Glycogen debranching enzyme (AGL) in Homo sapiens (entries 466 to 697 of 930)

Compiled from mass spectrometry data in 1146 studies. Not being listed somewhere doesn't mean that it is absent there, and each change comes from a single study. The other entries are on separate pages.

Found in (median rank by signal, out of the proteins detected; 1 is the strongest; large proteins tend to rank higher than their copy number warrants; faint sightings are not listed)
* epidermis of skin equivalent	rank 1800 of 3700 (1 study)
* A549 cells	rank 2500 of 6900 (21 studies, middle half 2300 to 3200)
* bone marrow mesenchymal stem cells	rank 2200 of 5500 (2 studies, 1900 to 2500)
* WM239A cells	rank 2500 of 7200 (1 study)
* HD-MB03 cells	rank 2000 of 4300 (2 studies, 1800 to 2100)
* IGROV1 cells	rank 2100 of 5200 (1 study)
* NCI-H292 cells	rank 1300 of 2000 (1 study)
* NCH82 cells	rank 1500 of 2600 (1 study)
* BJ fibroblasts	rank 1500 of 2500 (1 study)
* teratoma	rank 1800 of 3400 (1 study)
* AML blasts	rank 2300 of 5800 (2 studies, 1500 to 3100)
* ileum	rank 1800 of 3500 (1 study)
* OV81.2 cells	rank 2600 of 7200 (1 study)
* DLD-1 cells	rank 2300 of 5600 (6 studies, 870 to 3000)
* monocyte-derived mature dendritic cells (Homo sapiens with Human alphaherpesvirus 1)	rank 1900 of 3900 (1 study)
* UT-7 cells	rank 2300 of 5900 (1 study)
* LS174T cells	rank 2100 of 4700 (2 studies, 1500 to 2700)
* CD4+ T cells	rank 2700 of 7700 (3 studies, 1700 to 4900)
* KG-1a cells	rank 2400 of 6000 (1 study)
* iPSC-derived macrophages	rank 2100 of 4500 (4 studies, 2000 to 2700)
* middle temporal gyrus	rank 1700 of 3200 (1 study)
* H441 cells	rank 2700 of 7700 (2 studies, 2500 to 2900)
* PNT1A cells	rank 2200 of 5300 (1 study)
* EOL-1 cells	rank 2400 of 5900 (1 study)
* OCI-AML2 cells	rank 2200 of 5200 (2 studies, 2100 to 2400)
* iPSC-derived dopaminergic neurons	rank 2900 of 8800 (1 study)
* Huh7 xenograft tumor (Homo sapiens with Mus musculus)	rank 2100 of 4400 (1 study)
* skin tumor	rank 2500 of 6500 (1 study)
* telencephalic organoids	rank 2400 of 5900 (1 study)
* A375 cells	rank 2400 of 6000 (12 studies, middle half 2100 to 2900)
* pheochromocytoma cells	rank 1900 of 3600 (1 study)
* MEL202 R625G-DEG cells	rank 2800 of 7900 (1 study)
* aortic valve	rank 1900 of 3800 (1 study)
* cancer cell lines	rank 2600 of 6900 (2 studies, 1600 to 3600)
* Capan-2 cells	rank 2200 of 4900 (1 study)
* high-grade glioma	rank 1800 of 3500 (2 studies, 1500 to 2200)
* fibroblasts	rank 2600 of 6800 (5 studies, 1000 to 4000)
* MOLT-16 cells	rank 1800 of 3400 (1 study)
* DKFZ-BT66 cells	rank 2400 of 5700 (1 study)
* HMC3 cells	rank 2800 of 8100 (2 studies, 2800 to 2900)
* NCI-H1975 cells	rank 2300 of 5500 (2 studies, 1900 to 2800)
* Mono-Mac-6 cells	rank 2500 of 6000 (1 study)
* skin-derived mast cells	rank 2000 of 4100 (1 study)
* LP-1 cells	rank 2900 of 8100 (1 study)
* 1BR3-hTERT cells	rank 2800 of 7400 (1 study)
* T-ALL cells	rank 2800 of 7500 (1 study)
* neuroepithelial stem cells	rank 1800 of 3200 (1 study)
* activated CD4+ T cells	rank 1900 of 3400 (1 study)
* mature monocyte-derived dendritic cells (Homo sapiens with human herpesvirus 2)	rank 2000 of 3800 (1 study)
* adipocytes	rank 2000 of 3700 (2 studies, 1600 to 2400)
* endothelial cells	rank 2100 of 4300 (1 study)
* GSC456 glioblastoma stem cells	rank 2700 of 7000 (1 study)
* cultured cancer cells	rank 2900 of 8300 (1 study)
* HepAD38 cells	rank 2100 of 4400 (1 study)
* pericytes (Homo sapiens with Human immunodeficiency virus 1 with Severe acute respiratory syndrome coronavirus 2)	rank 2600 of 6500 (1 study)
* HPNE cells	rank 2300 of 4900 (1 study)
* exocrine pancreas parenchyma	rank 1600 of 2500 (1 study)
* dental pulp stem cells	rank 2100 of 4400 (1 study)
* meibomian gland carcinoma cells	rank 2000 of 3800 (1 study)
* cultured adipocytes	rank 2500 of 6000 (1 study)
* brown adipocytes	rank 1800 of 3100 (1 study)
* colon cancer cells	rank 2600 of 6100 (1 study)
* Calu-3 cells	rank 2800 of 7400 (2 studies, 2000 to 3600)
* MAST109 cells	rank 3100 of 8700 (1 study)
* THP-1 cells	rank 2500 of 5900 (13 studies, middle half 1600 to 3000)
* pancreatic tumor epithelium	rank 1800 of 3200 (1 study)
* HPAF-II cells	rank 1700 of 2700 (3 studies, 920 to 1800)
* iPS cells	rank 2000 of 3800 (4 studies, 1300 to 2200)
* MM6 cells	rank 2500 of 5900 (1 study)
* pericytes (Homo sapiens with Severe acute respiratory syndrome coronavirus 2)	rank 2700 of 6500 (1 study)
* OVCAR-3 cells	rank 3100 of 8700 (2 studies, 1700 to 4400)
* skin fibroblasts	rank 2200 of 4400 (7 studies, 1400 to 2800)
* HK-2 cells (Homo sapiens with Severe acute respiratory syndrome coronavirus 2)	rank 2200 of 4300 (1 study)
* iPSC-derived myoblasts	rank 2500 of 5700 (1 study)
* acute myeloid leukemia cells	rank 2200 of 4300 (1 study)
* LX-2 cells	rank 2900 of 7300 (2 studies, 2500 to 3200)
* SNU-387 cells	rank 2700 of 6300 (2 studies, 1200 to 4100)
* UMRC-2 cells	rank 1700 of 2400 (1 study)
* HFF-1 cells	rank 2500 of 5400 (3 studies, 2000 to 2700)
* brain microvascular endothelial cells	rank 2400 of 5100 (4 studies, 2000 to 2800)
* iPSC-derived endothelial cells	rank 2800 of 6700 (1 study)
* mobilized peripheral blood CD34+ cells	rank 3100 of 8300 (1 study)
* glioma stem cells	rank 3100 of 8500 (2 studies, 2500 to 3800)
* H4 cells	rank 2400 of 5100 (1 study)
* MEG-01 cells	rank 2900 of 7300 (2 studies, 2400 to 3500)
* monocyte-derived mature dendritic cells (Homo sapiens with Human alphaherpesvirus 2)	rank 2100 of 3900 (1 study)
* SK-MEL-239 cells	rank 2300 of 4700 (1 study)
* BJ-5ta cells	rank 2700 of 6400 (1 study)
* HCC1937 cells	rank 2200 of 4100 (1 study)
* esophageal epithelium	rank 1700 of 2500 (1 study)
* KGN cells	rank 2300 of 4600 (2 studies, 1700 to 2900)
* iPSC-derived astrocytes	rank 2800 of 6800 (4 studies, 1600 to 3100)
* coronary artery smooth muscle cells	rank 2100 of 3600 (2 studies, 1700 to 2400)
* adipose tissue mast cells	rank 1900 of 3000 (1 study)
* A549 cells (Homo sapiens with Influenza A virus)	rank 2900 of 7100 (4 studies, 2200 to 3400)
* transplanted colon organoids	rank 2400 of 4700 (1 study)
* Panc-1 cells	rank 2800 of 6600 (5 studies, 2700 to 3700)
* OVSAHO cells	rank 2400 of 5000 (1 study)
* pancreatic ductal adenocarcinoma xenograft (Homo sapiens with Mus musculus)	rank 1800 of 2800 (1 study)
* lung microvascular endothelial cells	rank 2400 of 4600 (1 study)
* macrophages	rank 2100 of 3600 (2 studies, 2000 to 2200)
* H226 cells	rank 2000 of 3100 (1 study)
* HPB-ALL cells	rank 2000 of 3200 (1 study)
* CD8+ CAR-T cells	rank 2800 of 6400 (1 study)
* Mast97 cells	rank 3300 of 8700 (1 study)
* AML cells	rank 2700 of 5800 (4 studies, 2000 to 4000)
* A2780 cells	rank 3000 of 7300 (3 studies, 2500 to 3000)
* bronchoalveolar lavage fluid	rank 2000 of 3200 (2 studies, 1200 to 2900)
* microglia	rank 3000 of 7200 (1 study)
* KCNR cells	rank 3300 of 8700 (1 study)
* SUM159PT cells	rank 2700 of 5600 (5 studies, 470 to 3700)
* differentiated neural progenitor cells	rank 2800 of 5900 (1 study)
* skin mast cells	rank 1900 of 2900 (1 study)
* fibroblastic foci	rank 1900 of 2700 (1 study)
* glioblastoma stem cells	rank 2100 of 3400 (1 study)
* MO3.13 cells	rank 2000 of 3200 (1 study)
* head and neck squamous cell carcinoma tumor	rank 3500 of 9200 (1 study)
* LGG275 astrocytoma cells	rank 2600 of 5300 (1 study)
* blood	rank 2100 of 3400 (1 study)
* PLB-985 cells	rank 2800 of 5900 (1 study)
* ML-2 cells	rank 2800 of 5800 (1 study)
* MKL-1 cells (Homo sapiens with Merkel cell polyomavirus)	rank 2300 of 3900 (1 study)
* HSB-2 cells	rank 2100 of 3300 (1 study)
* colorectal tumor	rank 2600 of 5100 (4 studies, 1200 to 3600)
* fibroblasts (Homo sapiens with Human betaherpesvirus 5)	rank 3000 of 6900 (1 study)
* colorectal adenoma	rank 2600 of 5200 (2 studies, 2500 to 2800)
* iPSC-derived cardiomyocyte differentiation culture	rank 2400 of 4400 (1 study)
* T cells	rank 2400 of 4200 (6 studies, 1200 to 2700)
* OCI-AML3 cells	rank 2800 of 6000 (1 study)
* SK-N-BE(2)-C cells	rank 2500 of 4700 (1 study)
* UM-UC-3 cells	rank 2600 of 5200 (1 study)
* HEK293A cells	rank 2400 of 4400 (1 study)
* Tig120 fibroblasts	rank 2200 of 3500 (1 study)
* ME-1 cells	rank 2800 of 5800 (1 study)
* peripheral blood leukocytes	rank 2400 of 4100 (1 study)
* HUVEC	rank 3000 of 6500 (5 studies, 1800 to 3800)
* leukemic stem/progenitor cells	rank 3300 of 7800 (1 study)
* SK-MEL-2 cells	rank 3000 of 6600 (1 study)
* MIA PaCa-2 cells	rank 3000 of 6500 (6 studies, 980 to 4100)
* iPSC-derived podocytes	rank 2200 of 3400 (1 study)
* neuroblastoma cells	rank 2300 of 3800 (1 study)
* C3A cells	rank 2200 of 3400 (1 study)
* HFF-1 cells (Homo sapiens with Human betaherpesvirus 5)	rank 2700 of 5100 (1 study)
* MV4-11 cells	rank 3200 of 7000 (4 studies, 3000 to 4400)
* brainstem organoids	rank 2000 of 3000 (1 study)
* pancreatic cancer cells	rank 3000 of 6300 (3 studies, 640 to 4800)
* RPTEC/TERT1 cells	rank 2400 of 4000 (1 study)
* BE(2)-C cells	rank 3300 of 7400 (1 study)
* astrocytes	rank 2600 of 4800 (2 studies, 2300 to 3000)
* NBL-S cells	rank 2400 of 3900 (1 study)
* HL-60 cells	rank 2900 of 5700 (3 studies, 2600 to 3500)
* thymus	rank 2100 of 3100 (1 study)
* SW1990 cells	rank 3200 of 7000 (1 study)
* peripheral blood leukemia cells	rank 2900 of 5600 (3 studies, 2800 to 3000)
* NCI-H2030 cells	rank 2900 of 5600 (2 studies, 2900 to 3000)
* OCI-AML5 cells	rank 3000 of 5900 (1 study)
* THP-1 cells (Homo sapiens with Semliki Forest virus)	rank 2700 of 4900 (1 study)
* HT-1080 cells	rank 3600 of 8500 (2 studies, 3500 to 3800)
* RS4;11 cells	rank 3000 of 5800 (1 study)
* luminal progenitor cells	rank 3000 of 5800 (1 study)
* KMS-34 cells	rank 2700 of 4700 (1 study)
* JSQ-3 cells	rank 2300 of 3300 (1 study)
* THP-1 macrophages	rank 3000 of 5500 (6 studies, 620 to 3700)
* jejunal enterocytes	rank 3100 of 6200 (1 study)
* JeKo-1 cells	rank 3000 of 5500 (1 study)
* double-positive cells	rank 3000 of 5800 (1 study)
* BT40 cells	rank 2700 of 4600 (1 study)
* KG-1 cells	rank 3100 of 6000 (1 study)
* umbilical vein endothelial cells	rank 3100 of 5900 (3 studies, 2600 to 3300)
* pluripotent stem cell-derived neurons	rank 2600 of 4100 (1 study)
* dermal lymphatic endothelial cells	rank 2800 of 4600 (1 study)
* MDA-MB-415 cells	rank 2600 of 4000 (1 study)
* CD34+ bone marrow cells	rank 2600 of 4100 (1 study)
* AC16 cells	rank 3300 of 6500 (2 studies, 3200 to 3400)
* BeWo b30 cells	rank 2600 of 4000 (1 study)
* EBC-1 cells	rank 3500 of 7100 (1 study)
* jejunal mucosa	rank 3400 of 6400 (1 study)
* HEL cells	rank 3100 of 5500 (1 study)
* bile duct	rank 2900 of 4600 (1 study)
* neurons	rank 3200 of 5800 (1 study)
* jejunal enteroids	rank 3500 of 6700 (1 study)
* neural progenitor cells	rank 3700 of 7300 (3 studies, 2800 to 3800)
* SU.86.86 cells	rank 3800 of 7900 (1 study)
* bladder cancer cell lines	rank 3000 of 4900 (1 study)
* SEM cells	rank 3900 of 8100 (1 study)
* ES-2 cells	rank 3000 of 4800 (1 study)
* astrocytes (Homo sapiens with Severe acute respiratory syndrome coronavirus 2)	rank 3300 of 5600 (1 study)
* SIG-M5 cells	rank 3400 of 5800 (1 study)
* astrocytes (Homo sapiens with Human immunodeficiency virus 1 with Severe acute respiratory syndrome coronavirus 2)	rank 3300 of 5600 (1 study)
* ERα-CALUX cells	rank 3100 of 4700 (1 study)
* HCT-15 cells	rank 3300 of 5400 (1 study)
* EGI-1 cells	rank 3400 of 5800 (1 study)
* induced hepatocytes	rank 3400 of 5900 (1 study)
* cholangiocytes	rank 3900 of 7500 (1 study)
* low-grade serous ovarian carcinoma cell lines	rank 3400 of 5500 (1 study)
* MD55A3 cells	rank 4000 of 7700 (1 study)
* OPM-2 cells	rank 4100 of 8100 (1 study)
* AC16 cells (Homo sapiens with Severe acute respiratory syndrome coronavirus 2)	rank 3000 of 4400 (1 study)
* SK-MEL-147 cells	rank 4200 of 8000 (1 study)
* peripheral blood AML blasts	rank 3500 of 5500 (1 study)
* AMO-1 cells	rank 3400 of 5300 (1 study)
* RPMI-8226 cells	rank 3700 of 6200 (2 studies, 3300 to 4100)
* CD4+ CAR-T cells	rank 3500 of 5100 (1 study)
* OV231 cells	rank 4100 of 7200 (1 study)
* U-937 cells	rank 3700 of 5800 (1 study)
* A375R cells	rank 3800 of 5600 (1 study)
* proximal tubular epithelial cells	rank 4000 of 6400 (1 study)
* A549 cells (Homo sapiens with Human adenovirus C serotype 5)	rank 3900 of 5600 (1 study)
* A549-ACE2 cells (Homo sapiens with Severe acute respiratory syndrome-related coronavirus)	rank 4000 of 5700 (1 study)
* PEO1 cells	rank 4200 of 6300 (1 study)
* VL-17A cells	rank 4100 of 6100 (1 study)
* IMR-90 cells	rank 4700 of 7500 (1 study)
* TT cells	rank 5500 of 8100 (1 study)

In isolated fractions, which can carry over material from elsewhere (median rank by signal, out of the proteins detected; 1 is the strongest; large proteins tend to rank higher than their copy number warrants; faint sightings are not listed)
* angular gyrus, sarkosyl-insoluble fraction	rank 17 of 7500 (1 study)
* liver, microsomes	rank 13 of 3800 (1 study)
* retina, lysis buffer extract	rank 58 of 4400 (1 study)
* retina, RIPA buffer extract	rank 90 of 4600 (1 study)
* hippocampus, RIPA buffer extract	rank 120 of 4200 (1 study)
* Brodmann area 39 cortex, sarkosyl-insoluble fraction	rank 77 of 1200 (1 study)
* PC-3 cells, extracellular vesicles	rank 160 of 3600 (1 study)
* naive pluripotent stem cells, chromatin	rank 270 of 5600 (1 study)
* liver, low-speed pellet	rank 220 of 3600 (1 study)
* LNCaP cells, extracellular vesicles	rank 280 of 3800 (1 study)
* BJ fibroblasts, protein aggregates	rank 180 of 1500 (1 study)
* liver, RIPA-insoluble fraction	rank 180 of 1600 (1 study)
* white matter, extracellular vesicles	rank 300 of 3500 (1 study)
* hippocampus, lysis buffer extract	rank 350 of 4300 (1 study)
* HNSCC cell lines, culture medium	rank 300 of 3000 (1 study)
* cerebral cortex, synaptoneurosomes	rank 430 of 5400 (1 study)
* MDA-MB-231 cells, sheddome supernatant	rank 270 of 2100 (1 study)
* HEK293T cells, microsomes	rank 480 of 6400 (1 study)
* spinal cord, synaptoneurosomes	rank 470 of 5500 (1 study)